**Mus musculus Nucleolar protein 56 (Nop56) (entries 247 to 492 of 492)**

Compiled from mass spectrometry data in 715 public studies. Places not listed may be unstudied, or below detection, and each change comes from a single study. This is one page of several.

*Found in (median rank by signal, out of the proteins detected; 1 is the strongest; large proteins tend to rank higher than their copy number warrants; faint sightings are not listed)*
* tendon — #1300 of 3000 (2 studies, 1200 to 1300)
* cardiomyocytes — #1800 of 5800 (2 studies, 1600 to 1900)
* trachea — #850 of 1300 (1 study)
* MPC3 cells — #1200 of 2500 (1 study)
* heart left ventricle — #1500 of 3900 (4 studies, 1300 to 1900)
* cortico-hippocampal neurons — #1500 of 4000 (1 study)
* nucleus pulposus — #1600 of 4300 (1 study)
* forearm bone — #2000 of 6400 (1 study)
* gonadal white adipocytes — #2200 of 7600 (1 study)
* kidney tubules — #1900 of 6100 (2 studies, 1900 to 2000)
* bone marrow-derived macrophages (Mus musculus with Mycobacterium avium) — #1200 of 2100 (1 study)
* suprachiasmatic nucleus — #970 of 1500 (1 study)
* olfactory bulb — #1800 of 5200 (2 studies, 1300 to 2300)
* adipose tissue — #2000 of 6500 (1 study)
* cerebral cortex — #1900 of 5600 (12 studies, middle half 1800 to 2500)
* granulosa cells — #1400 of 3200 (1 study)
* small intestine — #2000 of 6000 (2 studies, 1700 to 2300)
* striatum — #2000 of 6100 (6 studies, 1400 to 4900)
* femur — #2100 of 6200 (1 study)
* muscle — #1600 of 3500 (2 studies, 1500 to 1700)
* brain endothelial cells — #1700 of 4300 (5 studies, 580 to 2600)
* brain — #2100 of 5800 (32 studies, middle half 1700 to 2600)
* kidney cortex — #1100 of 1800 (1 study)
* hypothalamus — #2200 of 6300 (5 studies, 1400 to 2300)
* sciatic nerve — #2300 of 6400 (5 studies, 1900 to 2900)
* bone marrow-derived dendritic cells (Mus musculus with Murine coronavirus) — #1500 of 2600 (1 study)
* tibialis anterior muscle — #1600 of 3000 (1 study)
* kidney (Mus musculus with Mouse kidney parvovirus) — #1300 of 2100 (1 study)
* aortic root — #1500 of 2400 (1 study)
* frontal cortex — #2200 of 5400 (2 studies, 1600 to 2800)
* muscle-tendon junction — #1800 of 3400 (1 study)
* prefrontal cortex — #2300 of 5600 (4 studies, 1900 to 2800)
* spinal cord — #1800 of 3400 (4 studies, 1700 to 1900)
* heart — #2100 of 4600 (17 studies, middle half 1800 to 2700)
* primary hepatocytes — #2100 of 4900 (2 studies, 1200 to 3100)
* cortex — #2000 of 4200 (1 study)
* hippocampus — #2100 of 4800 (29 studies, middle half 1800 to 2700)
* oocytes — #1900 of 3700 (3 studies, 980 to 2300)
* right ventricle — #2200 of 4800 (2 studies, 1800 to 2600)
* blood myeloid cells — #2500 of 6000 (1 study)
* brainstem — #2300 of 5000 (2 studies, 1700 to 2800)
* sperm — #2200 of 4600 (2 studies, 1500 to 2800)
* dentate gyrus — #2000 of 3800 (2 studies, 1900 to 2100)
* gonadal adipose tissue — #2600 of 6400 (1 study)
* visceral adipose tissue — #2600 of 6300 (2 studies, 2100 to 3100)
* skeletal muscle — #2100 of 4200 (6 studies, 1100 to 2700)
* full-grown oocytes — #2000 of 3800 (2 studies, 1900 to 2200)
* late 2-cell embryo — #2500 of 5200 (2 studies, 2200 to 2700)
* brown adipose tissue — #2500 of 5300 (6 studies, 1500 to 3100)
* subcutaneous white adipose tissue — #2700 of 6100 (3 studies, 2100 to 3800)
* subcutaneous adipose tissue — #2700 of 6200 (2 studies, 2300 to 3200)
* left ventricle — #2400 of 4900 (4 studies, 1900 to 3400)
* aorta — #2400 of 4400 (3 studies, 2200 to 2400)
* epididymal white adipose tissue — #2700 of 5500 (4 studies, 1900 to 3000)
* soleus muscle — #2700 of 4900 (4 studies, 2100 to 3100)
* quadriceps muscle — #2700 of 4700 (2 studies, 2500 to 2800)
* circle of Willis — #2500 of 4000 (1 study)
* GT1-7 cells — #2500 of 3700 (1 study)
* MII oocytes — #3000 of 5200 (2 studies, 2800 to 3300)
* late 1-cell embryo — #3100 of 5200 (2 studies, 2800 to 3400)
* midbrain — #3300 of 5100 (1 study)

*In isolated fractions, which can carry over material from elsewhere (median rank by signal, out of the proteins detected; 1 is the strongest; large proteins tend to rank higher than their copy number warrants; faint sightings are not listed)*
* pluripotent stem cells, chromatin — #47 of 5600 (1 study)
* embryonic stem cells, chromatin — #66 of 3400 (6 studies, 24 to 150)
* induced regulatory T cells, cell surface — #61 of 2400 (1 study)
* epiblast stem cells, chromatin — #86 of 4000 (1 study)
* early differentiated embryonic stem cells, chromatin — #94 of 4200 (1 study)
* liver, pericentric heterochromatin — #79 of 2100 (1 study)
* embryonic stem cells, mitotic chromosomes — #100 of 3100 (1 study)
* Neuro-2a cells, insoluble fraction — #62 of 800 (1 study)
* leptotene/zygotene spermatocytes, chromatin — #92 of 1700 (1 study)
* embryonic stem cells, nuclear extract — #130 of 3200 (2 studies, 72 to 190)
* forebrain excitatory neurons, nucleus — #120 of 2100 (1 study)
* embryonic stem cells, nucleus — #220 of 4200 (3 studies, 63 to 320)
* hepatic stellate cells, membranes — #230 of 3900 (1 study)
* embryonic fibroblasts, chromatin gradient fraction 3 — #120 of 990 (1 study)
* embryonic fibroblasts, chromatin gradient fraction 4 — #170 of 1900 (1 study)
* mesothelial cells, membranes — #340 of 6000 (1 study)
* liver, nucleus — #250 of 2800 (1 study)
* retina outer nuclear layer, outer nuclear layer — #270 of 3200 (1 study)
* embryonic fibroblasts, chromatin gradient fraction 2 — #220 of 1900 (1 study)
* small intestinal epithelial cells, membranes — #400 of 6400 (1 study)
* pancreas, extracellular matrix-enriched fraction — #180 of 1200 (1 study)
* pancreatic ductal adenocarcinoma cells, integrin adhesion complexes — #110 of 420 (1 study)
* pancreas, soluble fraction — #380 of 4000 (1 study)
* brain, pericentric heterochromatin — #360 of 2800 (1 study)
* C2C12 cells, nucleus — #520 of 5800 (1 study)
* iKras PDAC cells, OOPS organic phase — #360 of 2600 (1 study)
* RAW264.7 osteoclast-like cells, extracellular vesicles — #180 of 610 (1 study)
* pachytene/diplotene/diakinesis spermatocytes, chromatin — #340 of 2000 (1 study)
* neocortex, polysomes — #330 of 2000 (1 study)
* iKras PDAC cells, RNA-bound proteins (OOPS interface) — #360 of 2200 (1 study)
* bone marrow, membranes — #750 of 8500 (1 study)
* stem cells, chromatin — #550 of 4300 (1 study)
* Engelbreth-Holm-Swarm sarcoma, extracellular matrix — #370 of 1600 (1 study)
* brain, nucleus — #560 of 3100 (1 study)
* cytotoxic T cells, extracellular vesicles — #410 of 1500 (1 study)
* liver, nuclear extract — #870 of 6500 (1 study)
* bone marrow, cytoplasm — #950 of 7300 (1 study)
* spinal cord, insoluble fraction — #710 of 3800 (1 study)
* embryonic stem cells, cytosol — #700 of 3300 (1 study)
* spleen, integral membranes — #570 of 2200 (1 study)
* liver, post-nuclear supernatant — #780 of 3800 (1 study)
* mesothelial cells, cytosol — #830 of 4200 (1 study)
* small intestinal epithelial cells, cytosol — #940 of 4900 (1 study)
* 8661 pancreatic cancer cells, culture medium — #700 of 2600 (1 study)
* neocortex, 80S ribosomes — #660 of 2200 (1 study)
* retina, membranes — #910 of 4200 (1 study)
* brain endothelial cells, extracellular vesicles — #1000 of 4900 (1 study)
* cerebral cortex, synaptoneurosomes — #1400 of 8600 (1 study)
* hepatic stellate cells, cytosol — #830 of 3100 (1 study)
* hippocampus, cytosol — #1400 of 7800 (1 study)
* cortical neuron soma, soma — #1200 of 5800 (1 study)
* heart, membranes — #1100 of 4900 (1 study)
* cerebral cortex, cytosol — #1500 of 8200 (1 study)
* T-cell blasts, exosomes — #910 of 3100 (1 study)
* T-cell blasts, T-cell immunological synaptosomes — #940 of 3300 (1 study)
* brain microvessels, microvascular fragments — #1700 of 9100 (1 study)
* lung, nuclear extract — #2100 of 7400 (1 study)
* gonadal white adipocytes, culture medium — #2000 of 6900 (1 study)

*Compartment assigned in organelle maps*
* nucleolus — kidney, liver
* nucleus — liver, RAW264.7 cells

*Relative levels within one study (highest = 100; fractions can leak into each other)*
* blastocyst 100, morula 34
* liver 100, kidney 55, brain 45
* blastocyst 100, morula 52, 8-cell embryo 35, 4-cell embryo 16, down to late 1-cell embryo 10
* liver pericentric heterochromatin 100, liver nucleus 31, brain pericentric heterochromatin 16, brain nucleus 11
* microglia 100, BV-2 cells 45, cultured microglia 28
* liver 100, kidney 55, brain 53
* large intestine 100, stomach 99, small intestine 84, lung 81, down to skeletal muscle 39
* paw skin 100, dorsal root ganglion 41, sciatic nerve 28, dorsal spinal cord 25
* fractions of neural stem cells: nucleus 100, whole 7, cytosol 6
* fractions of 4T1 cells: small extracellular vesicles 100, large extracellular vesicles 64, 2800 g pellet 55, motile vesicles 53, down to blebbisomes 49

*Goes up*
* 50 uM H2O2 for 12 h vs untreated, in mouse 661W photoreceptor-derived cells: 1.4× (n=3)
* 8-cell embryo vs 4-cell embryo, in mouse oocytes and preimplantation embryos: 2.1× (n=3)
* blastocyst vs full-grown oocyte, in blastocysts from C57BL/6J female x PWK/PhJ male mice, cultured in vitro from 8-cell embryos vs full-grown oocytes of C57BL/6J female mice: 23× (n=2)
* mTOR inhibitor (5 days) vs normal E4.5, in single pre-implantation mouse embryos: 1.6× (n=4)
* CYLD-deficient vs wild-type, day 4 of reprogramming, in mouse embryonic fibroblasts and early iPSC colonies during reprogramming with Yamanaka factors: 2× (n=3)
* COX10 knockout vs wild type, in gastrocnemius muscle of adult male mice: 1.8× (n=3)
* Bud23 knockout (Mck-Cre) vs Cre-negative littermate control, in hearts of 26-day-old Bud23 fl/fl mice: 1.9× (n=3)
* cardiac-specific Cox10 knockout vs wild type, in heart of young mice: 1.5× (n=5)
* Rbm20 R636Q knock-in vs wild type, in NP-40 soluble fraction of left ventricles of 14-17 week old mice: 1.4× (n=6)
* Pam3CSK4 (100 ng/mL, 6 h) vs untreated, in immortalized bone-marrow-derived macrophages from mice: 1.7× (n=3)
* extracellular Kdo2-lipid A (1 ng/mL, 24 h) vs untreated, in immortalized bone-marrow-derived macrophages from mice: 1.5× (n=3)
* Pam3CSK4 priming then transfected Kdo2-lipid A vs untreated, in immortalized bone-marrow-derived macrophages from mice: 1.6× (n=3)
* Pam3CSK4 priming then transfected lipid IVa vs untreated, in immortalized bone-marrow-derived macrophages from mice: 1.5× (n=3)
* unilateral ureteral obstruction vs sham operation, in kidney of adult mice: 4.9× (n=5)
* low arginine vs normal arginine medium, both with DMSO, in mouse MBEC4 brain microvascular endothelial cells: 1.5× (n=3)
* Ndufs4 knockout vs non-targeting control, in allograft tumors of mouse melanoma cells grown in C57BL/6 mice: 1.3× (n=4)
* 4F mini-oocytes (day 21) vs in vivo fully grown oocytes, in oocyte-like cells (mini-oocytes) induced in culture from mouse embryonic stem cells vs fully grown oocytes collected from ovaries of mice: 2.9× (n=3)
* 8F mini-oocytes (day 21) vs in vivo fully grown oocytes, in oocyte-like cells (mini-oocytes) induced in culture from mouse embryonic stem cells vs fully grown oocytes collected from ovaries of mice: 2.2× (n=3)
* morula vs 8-cell embryo, in mouse oocytes and pre-implantation embryos, zona pellucida removed: quantified only in Morula (n=2)
* valinomycin vs vehicle, in mouse NIH-3T3 fibroblasts: 1.5× (n=3)
* cycloheximide vs control, in mouse NIH/3T3 fibroblasts: 1.7× (n=4)
* human aromatase overexpression (AROM+) vs wild type, in testis of 11-month-old male mice: 1.8× (n=3)

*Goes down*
* trametinib plus nintedanib (3 days) vs untreated, in secreted proteins in concentrated culture supernatant of mouse 9091 pancreatic cancer cells: 4.7× (n=3)
* 4 weeks vs 1 week of age, in brain of C57BL/6J mice: 1.6× (n=9)
* Cct8 knockout vs wild type, resting, in naive CD4 T cells sorted from lymph nodes of mice: 1.5× (n=3)
* C. rodentium-attached vs non-attached cells, wild-type infection at 6 dpi, in EpCAM+ colonic epithelial cells sorted from distal colon of C57BL/6 mice: 1.3× (n=3)
* day 4 neutrophils vs day 0 progenitors, control cells, in neutrophils differentiated from mouse Hoxb8 cells for 4 days vs mouse Hoxb8 cell-derived progenitors, before differentiation: 2.4× (n=3)
* differentiated enterocyte-like state (Wnt inhibition with IWP-2) vs crypt-like state (Wnt stimulation with CHIR99021), in mini-gut organoids grown from mouse Lgr5+ intestinal stem cells in Matrigel: 2× (n=3)
* differentiated (Wnt inhibition, IWP-2) vs crypt-like (Wnt stimulation, CHIR99021), in mini-gut organoids grown in Matrigel from mouse Lgr5+ intestinal stem cells: 2× (n=3)
* 4 weeks vs 1 week of age, in kidney of C57BL/6J mice: 1.7× (n=10)
* MYC-driven hepatocellular carcinoma (MYC on) vs normal liver (MYC off), in liver of LAP-tTA/tetO-MYC mice: 4.7× (n=9)
* high-fat diet vs regular chow diet, 6 months, in liver of Ldlr-deficient mice: 1.8× (n=6)
* postnatal day 5 vs day 2, in oocytes isolated from mouse ovaries: 2.5× (n=6)
* postnatal day 15 vs day 10, in oocytes isolated from mouse ovaries: 1.6× (n=6)
* beta-cell Vps41 knockout vs floxed control, in pancreatic islets of female mice: 1.5× (n=3)
* beta-cell Atg7 knockout vs littermate control, in islets of Langerhans from young adult mice: 1.3× (n=3)
* rd10 retinal degeneration vs wild type, in retinas of young adult C57BL/6J mice raised in the dark until P28 then in cyclic light: 1.6× (n=6)
* activated (CD11a-positive) vs control (CD11a-negative) CD4+ T cells, in wild-type mice, in flow-sorted splenic CD4+ T cells from Plasmodium chabaudi-infected mice at day 6 of infection: 1.8× (n=3)
* activated (CD11a-positive) vs control (CD11a-negative) CD4+ T cells, in P2rx7 knockout mice, in flow-sorted splenic CD4+ T cells from Plasmodium chabaudi-infected mice at day 6 of infection: 1.8× (n=3)

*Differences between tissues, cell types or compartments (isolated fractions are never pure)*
* MoVes vs small EVs, in extracellular vesicles from mouse 4T1 breast cancer cells: 1.7× lower (n=3)
* brain capillary fraction vs whole brain lysate, in Mus musculus: 2.3× higher (n=4)
* isolated brain endothelial cells vs full brain tissue, in Mus musculus: 11× higher (n=4)
* cerebellum vs frontal cortex, in Mus musculus: 1.5× higher (n=8)
* GFP-positive interneurons vs GFP-negative cells, both sham, in Mus musculus: 2.6× lower (n=6)
* dentate gyrus granule cells vs CA pyramidal cells, in Mus musculus: 1.8× higher (n=2)
* distal vs proximal colon epithelium, in Mus musculus: 1.5× higher (n=4)
* dorsal spinal cord vs dorsal root ganglia, in Mus musculus: 1.6× lower (n=6)
* crypt region (Paneth cell-enriched) vs villi, in laser-capture microdissected regions of mouse small intestine: 2.8× higher (n=3)
* villi vs crypts, both pair-fed, in Mus musculus: 2.1× lower (n=7)
* kidney vs liver, ZT4, in Mus musculus nuclear extract: 3.8× lower (n=3)
* kidney vs liver, ZT7, in Mus musculus nuclear extract: 2.7× lower (n=3)
* abscess vs cortex, 4 days post infection, in Mus musculus: 2.2× higher (n=3)
* Lgr5-high cells vs Lgr5-low cells, in Mus musculus: 1.6× higher (n=12)
* liver vs brain, in Mus musculus: 2.2× higher (n=2)
* liver vs brain, in Mus musculus: 1.9× higher (n=2)
* lung vs liver, ZT7, in Mus musculus nuclear extract: 6.4× lower (n=3)
* nucleus vs whole cell input, in mouse neural stem cells: 15× higher (n=4)
* nucleus vs cytosol, in mouse neural stem cells: 16× higher (n=4)
* sorted mast cells vs total peritoneal exudate cells, in Mus musculus: 2.1× lower (n=6)
* outer nuclear layer vs photoreceptor segments, in control mice, in Mus musculus: 10× higher (n=6)
* TIS vs parental cell lysate, in Mus musculus T-cell blasts: 21× lower (n=3)
* exosomes vs parental cell lysate, in Mus musculus T-cell blasts: 3.2× lower (n=3)
* TIS vs parental cell lysate, in Mus musculus T-cell blasts: 3.9× lower (n=3)
* exosomes vs parental cell lysate, in Mus musculus T-cell blasts: 2.1× lower (n=3)

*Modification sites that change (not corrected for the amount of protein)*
* S314 phosphorylation (Q9D6Z1): day 3 vs day 1 after plating, wild-type Erk1, in mouse NIH3T3 cell clones stably expressing human Erk1: 2× higher (n=3)
* S314 phosphorylation (Q9D6Z1): day 3 vs day 1 after plating, Erk1 R84H, in mouse NIH3T3 cell clones stably expressing human Erk1: 5.6× higher (n=3)
* S314 phosphorylation (Q9D6Z1): day 3 vs day 1 after plating, Erk1 R84S, in mouse NIH3T3 cell clones stably expressing human Erk1: 2.7× higher (n=3)
* S462 phosphorylation (Q9D6Z1): MEK inhibitor vs DMSO, in mouse Ba/F3 pro-B cells expressing JAK2 V617F: 8.1× higher (n=4)
* S465 phosphorylation (Q9D6Z1): ruxolitinib and EPO vs EPO alone, wild-type JAK2, in mouse Ba/F3 pro-B cells expressing JAK2: 5.7× lower (n=4)
* S513 phosphorylation (Q9D6Z1): ruxolitinib and EPO vs EPO alone, wild-type JAK2, in mouse Ba/F3 pro-B cells expressing JAK2: 1.6× higher (n=4)
* S521 phosphorylation (Q9D6Z1): JAK2 V617F vs wild-type JAK2, both untreated, in mouse Ba/F3 pro-B cells expressing JAK2: quantified only in V617F untreated (n=4)
* S521 phosphorylation (Q9D6Z1): Ybx1 shRNA knockdown vs non-targeting shRNA, in mouse Ba/F3 pro-B cells expressing JAK2 V617F: 1.5× higher (n=4)
* S521 phosphorylation (Q9D6Z1): quizartinib (24 h) vs untreated, in mouse Ba/F3 cells expressing FLT3-ITD with the insertion in the juxtamembrane domain: 1.7× lower (n=4)
* S522 phosphorylation (Q9D6Z1): dexamethasone vs untreated, both insulin-stimulated, in mouse 3T3-L1 adipocytes differentiated in culture: 3.2× higher (n=4)
* S522 phosphorylation (Q9D6Z1): HBSS starvation (1 h) vs fed DMEM, in ULK1-re-expressing cells, in ULK1/ULK2 double knockout mouse embryonic fibroblasts: 2.9× lower (n=5)
* S528 phosphorylation (Q9D6Z1): EPO vs untreated, wild-type JAK2, in mouse Ba/F3 pro-B cells expressing JAK2: 13× higher (n=4)
* S528 phosphorylation (Q9D6Z1): ruxolitinib and EPO vs EPO alone, wild-type JAK2, in mouse Ba/F3 pro-B cells expressing JAK2: 11× lower (n=4)
* S529 phosphorylation (Q9D6Z1): 30 min of epiblast-like cell induction vs untreated, in mouse embryonic stem cells (E14TG2a) differentiated towards epiblast-like cells: 3.8× lower (n=4)
* S529 phosphorylation (Q9D6Z1): day 3 vs day 1 after plating, Erk1 R84H, in mouse NIH3T3 cell clones stably expressing human Erk1: 2.3× higher (n=3)
* S536 phosphorylation (Q9D6Z1): etoposide (0.5 µM, 4 h) vs untreated, in mouse embryonic stem cells grown in SILAC medium: 1.5× higher (n=2)
* S536 phosphorylation (Q9D6Z1): p38a deletion (4-hydroxytamoxifen) vs ethanol vehicle, in mouse mammary tumour cells with a conditional p38a (Mapk14) allele, SILAC-labelled cultures, phosphopeptide-enriched: 3.9× lower (n=7)
* S543 phosphorylation (Q9D6Z1): JAK2 V617F vs wild-type JAK2, both untreated, in mouse Ba/F3 pro-B cells expressing JAK2: 1.7× higher (n=4)
* S543 phosphorylation (Q9D6Z1): day 3 vs day 1 after plating, Erk1 R84H, in mouse NIH3T3 cell clones stably expressing human Erk1: 1.7× higher (n=3)
* S554 phosphorylation (Q9D6Z1): insulin stimulation vs no insulin, both untreated, in 3T3-L1 adipocytes differentiated in culture from fibroblasts: 7.6× higher (n=4)
* S554 phosphorylation (Q9D6Z1): insulin (100 nM, 10 min) vs no insulin, in control cells, in mouse 3T3-L1 adipocytes differentiated in culture: 3.5× higher (n=6)
* S554 phosphorylation (Q9D6Z1): insulin (100 nM, 10 min) vs no insulin, in dexamethasone-treated cells, in mouse 3T3-L1 adipocytes differentiated in culture: 2.8× higher (n=4)
* S554 phosphorylation (Q9D6Z1): insulin (100 nM, 10 min) vs no insulin, in TNF-treated cells, in mouse 3T3-L1 adipocytes differentiated in culture: 2.7× higher (n=4)
* S554 phosphorylation (Q9D6Z1): insulin (100 nM, 10 min) vs no insulin, in MPQ-treated cells, in mouse 3T3-L1 adipocytes differentiated in culture: 4× higher (n=4); this study has 4 more such comparisons
* S554 phosphorylation (Q9D6Z1): EPO vs untreated, wild-type JAK2, in mouse Ba/F3 pro-B cells expressing JAK2: 4.8× higher (n=4)
* S554 phosphorylation (Q9D6Z1): ruxolitinib and EPO vs EPO alone, wild-type JAK2, in mouse Ba/F3 pro-B cells expressing JAK2: 4.2× lower (n=4)
* S554 phosphorylation (Q9D6Z1): HBSS starvation (1 h) vs fed DMEM, in ULK1-re-expressing cells, in ULK1/ULK2 double knockout mouse embryonic fibroblasts: 3.6× lower (n=5)
* S554 phosphorylation (Q9D6Z1): 30 min of epiblast-like cell induction vs untreated, in mouse embryonic stem cells (E14TG2a) differentiated towards epiblast-like cells: 13× higher (n=4)
* S554 phosphorylation (Q9D6Z1): 1 h of epiblast-like cell induction vs untreated, in mouse embryonic stem cells (E14TG2a) differentiated towards epiblast-like cells: 7.6× higher (n=4)
* S554 phosphorylation (Q9D6Z1): 4OHT induction of cRAF-ErT2 (2 h) vs non-induced, both with DMSO, in Erk1-knockout, Erk2-null mouse embryonic stem cells expressing analogue-sensitive Erk2 Q103A and inducible cRAF-ErT2: 2.8× higher (n=3)
* S554 phosphorylation (Q9D6Z1): enalapril and metoprolol vs saline, in sham-operated mice, in left ventricle tissue of adult mice: 1.8× lower (n=6)
* S554 phosphorylation (Q9D6Z1): pilocarpine-induced status epilepticus vs mock treatment, both 4 h after, diazepam given to both, in hippocampus of adult male C57BL/6N mice: 3.3× higher (n=4)
* S554 phosphorylation (Q9D6Z1): long-acting glucagon analogue vs vehicle, chow diet, in liver of mice: 2.5× higher (n=4)
* S554 phosphorylation (Q9D6Z1): compound 258 (30 min) vs vehicle (30 min), in muscle bundles of mice: 1.8× higher (n=5)
* S554 phosphorylation (Q9D6Z1): Fgfr2 lacking exon 18 overexpression vs GFP, in mouse NMuMG mammary epithelial cells stably expressing the indicated construct: 2.2× higher (n=4)
* S554 phosphorylation (Q9D6Z1): Fgfr2 lacking exon 18 vs full-length Fgfr2, in mouse NMuMG mammary epithelial cells stably expressing the indicated construct: 2.5× higher (n=4)
* S554 phosphorylation (Q9D6Z1): Fgfr2 lacking exon 18 fused to Bicc1 vs full-length Fgfr2 fused to Bicc1, in mouse NMuMG mammary epithelial cells stably expressing the indicated construct: 1.6× higher (n=3)
* S566 phosphorylation (Q9D6Z1): JAK2 V617F vs wild-type JAK2, both untreated, in mouse Ba/F3 pro-B cells expressing JAK2: 1.9× higher (n=4)
* S566 phosphorylation (Q9D6Z1): quizartinib (24 h) vs untreated, in mouse Ba/F3 cells expressing FLT3-ITD with the insertion in the juxtamembrane domain: 2.8× lower (n=4)
* S566 phosphorylation (Q9D6Z1): HBSS starvation (1 h) vs fed DMEM, in ULK1-re-expressing cells, in ULK1/ULK2 double knockout mouse embryonic fibroblasts: 2.3× lower (n=5)
* S567 phosphorylation (Q9D6Z1): JAK2 V617F vs wild-type JAK2, both untreated, in mouse Ba/F3 pro-B cells expressing JAK2: 1.9× higher (n=4)
* S567 phosphorylation (Q9D6Z1): quizartinib (24 h) vs untreated, in mouse Ba/F3 cells expressing FLT3-ITD with the insertion in the juxtamembrane domain: 2.8× lower (n=4)
* T545 phosphorylation (UID136749): 0.1 Gy X-rays vs unirradiated, 0.5 h after irradiation, in mouse IB10 embryonic stem cells: 2.1× lower (n=6)
* T545 phosphorylation (UID136749): 1 Gy X-rays vs unirradiated, 0.5 h after irradiation, in mouse IB10 embryonic stem cells: 1.7× lower (n=6)
* T545 phosphorylation (UID136749): 0.1 Gy X-rays vs unirradiated, 24 h after irradiation, in mouse IB10 embryonic stem cells: 1.7× lower (n=6)
* T546 phosphorylation (Q9D6Z1): insulin stimulation vs no insulin, both untreated, in 3T3-L1 adipocytes differentiated in culture from fibroblasts: 4.8× higher (n=4)
* T546 phosphorylation (Q9D6Z1): JAK2 V617F vs wild-type JAK2, both untreated, in mouse Ba/F3 pro-B cells expressing JAK2: 2.4× higher (n=4)
* T546 phosphorylation (Q9D6Z1): quizartinib (24 h) vs untreated, in mouse Ba/F3 cells expressing FLT3-ITD with the insertion in the juxtamembrane domain: 2.8× lower (n=4)
* T546 phosphorylation (Q9D6Z1): HBSS starvation (1 h) vs fed DMEM, in ULK1-re-expressing cells, in ULK1/ULK2 double knockout mouse embryonic fibroblasts: 1.9× lower (n=5)
* T546 phosphorylation (Q9D6Z1): p38a deletion (4-hydroxytamoxifen) vs ethanol vehicle, in mouse mammary tumour cells with a conditional p38a (Mapk14) allele, SILAC-labelled cultures, phosphopeptide-enriched: 2× lower (n=7)
* T568 phosphorylation (Q9D6Z1): quizartinib (24 h) vs untreated, in mouse Ba/F3 cells expressing FLT3-ITD with the insertion in the juxtamembrane domain: 2.2× lower (n=4)